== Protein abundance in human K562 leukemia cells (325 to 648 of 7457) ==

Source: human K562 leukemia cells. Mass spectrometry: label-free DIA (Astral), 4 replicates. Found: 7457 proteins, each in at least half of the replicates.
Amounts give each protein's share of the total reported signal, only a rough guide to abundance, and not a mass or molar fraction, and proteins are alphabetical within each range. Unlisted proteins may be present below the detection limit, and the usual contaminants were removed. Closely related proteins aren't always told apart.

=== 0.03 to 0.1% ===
- ABCD3
- ABCE1
- ACAT1
- ACAT2
- ACO2
- ACTN1
- ADH5
- AHNAK
- AIFM1
- AK2
- ANXA7
- AP2M1
- ARF4
- ATP5F1C
- ATP5F1D
- ATP5MF
- ATP5PB
- ATP5PO
- BCAP31
- BCL2L2/PABPN1
- BSG
- BTF3
- BZW2
- CALU
- CAPRIN1
- CAPZA1
- CAPZB
- CARM1
- CAT
- CCDC124
- CCNB1
- CDK1
- CHCHD3
- CLIC4
- CMBL
- CMPK1
- COTL1
- CRKL
- CSTB
- CTTN
- DARS1
- DDX39A
- DDX39B
- DDX3X/DDX3Y
- DEK
- DHX15
- DIAPH1
- DKC1
- DLAT
- DNAJC11
- DNAJC8
- DNPH1
- DUT
- EBP
- ECHS1
- ECI1
- EIF1AY/EIF1AX
- EIF2S2
- EIF2S3/EIF2S3B
- EIF3D
- EIF3F
- EIF3G
- EIF3J
- EIF4A3
- EIF4B
- EIF4G1
- EIF4H
- EIF6
- EMD
- ESD
- FBLL1
- FDPS
- FERMT3
- FKBP1A
- FKBP3
- FKBP4
- FKBP5
- FLNC
- FTH1
- FUBP1
- G3BP1
- G3BP2
- G6PD
- GANAB
- GLUD1
- GMPS
- GOT1
- GSR
- GSS
- H2BC1/H2BK1/H2BC26/…
- HADHA
- HADHB
- HMBS
- HNRNPA0
- HNRNPDL
- HNRNPH1
- HNRNPR
- HSD17B10
- HYOU1
- IARS1
- IDH1
- IGF2BP1
- ILF2
- ILF3
- IMMT
- IQGAP1
- ISYNA1
- KHDRBS1
- KHSRP
- KPNA2
- LAMP2
- LAP3
- LASP1
- LBR
- LCP1
- LONP1
- LRPPRC
- LRRC47
- MACROH2A1
- MAPK1
- MARS1
- MAT2A
- MCM2
- MCM3
- MCM5
- MCM6
- MCM7
- MRPL39
- MT-CO2
- MTCH2
- NAP1L4
- NEDD8
- NOP56
- OAT
- OLA1
- PABPC1L/PABPC1/PABPC5
- PCBP1
- PCNA
- PDAP1
- PDCD6
- PDCD6IP
- PDIA4
- PDIA6
- PFDN2
- PGAM1
- PLEC
- PLIN3
- PNP
- POLD1
- POLR3A
- PPIAL4G/PPIAL4H/PPIAL4A/…
- PPIL1
- PPM1F
- PPM1G
- PPP1CB/PPP1CA/PPP1CC
- PPP2CA/PPP2CB
- PRDX4
- PRKACB/PRKACA
- PRKCSH
- PRKDC
- PRMT3
- PRPF19
- PSMA3
- PSMA4
- PSMA6
- PSMA7
- PSMB2
- PSMB6
- PSMB7
- PSMC1
- PSMC2
- PSMC3
- PSMC4
- PSMC5
- PSMC6
- PSMD1
- PSMD11
- PSMD14
- PSMD7
- PSME3
- PTBP2
- PTGES3
- PYCR1
- PYCR2
- RAB11B/RAB11A
- RAB1A
- RAB7A
- RAD23B
- RBBP7/RBBP4
- RBM14
- RBMX/RBMXL1
- RCC1
- RHOG
- RNF20
- RNH1
- RPL10
- RPL15
- RPL27A
- RPL37
- RPS24
- RPS4X
- RSL1D1
- RUVBL1
- RUVBL2
- SARNP
- SARS1
- SBDS
- SDHA
- SDHB
- SEC61A1/SEC61A2
- SEC61B
- SEC63
- SERPINH1
- SF3A3
- SF3B1
- SFXN1
- SLC16A1
- SLC25A1
- SLC25A5
- SLC3A2
- SLIRP
- SNAP29
- SNRNP70
- SNRPA
- SNRPA1
- SNRPB2
- SNRPD1
- SNU13
- SNX3
- SRP14
- SRP9
- SRSF6
- ST13P4/ST13P5/ST13
- ST13P5/ST13
- STAT5A/STAT5B
- STRAP
- SUMO1P1/SUMO1
- SUPT16H
- SYNCRIP
- TARS1
- TBCA
- TBRG4
- TFG
- TLN1
- TOP1
- TPM4
- TPT1
- TRA2B
- TUBB4A/TUBB/TUBB4B/…
- TUT4
- U2AF1
- U2AF2
- UAP1
- UBE2D3/UBE2D2
- UBE2I
- UQCRC1
- UQCRC2
- VAMP8
- VARS1
- VASP
- WDR1
- XPO1
- XRCC5
- YBX1
- YWHAQ

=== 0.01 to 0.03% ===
- AIMP2
- AKR1A1
- ANP32E
- ATP5F1E/ATP5F1EP2
- CHORDC1
- COX6C
- DDX1
- DDX17
- EFTUD2
- EIF4E
- EIF5B
- ETF1
- FAF1
- FARSB
- GABARAPL2
- GATD3
- GFPT1
- GLRX3
- GRHPR
- HADH
- HARS1
- HDGF
- HSP90AB2P
- HSPH1
- IGF2BP3
- LMNB2
- LUC7L2
- LYPLA1
- MATR3
- MTDH
- MYH9
- MYL9/MYL12B/MYL12A
- PABPC4
- PAFAH1B3
- PCBP2
- PCNP
- PHF5A
- PSMD13
- PSMD6
- PSMD8
- RARS1
- RNPS1
- SAE1
- SEPTIN2
- SF3B2
- SLC1A5
- SLC25A6
- SRM
- SSRP1
- STRBP
- TCEA1
- TFAM
- TFRC
- TGM2
- TIMM44
- TMEM109
- TPD52L2
- TPR
- WWC3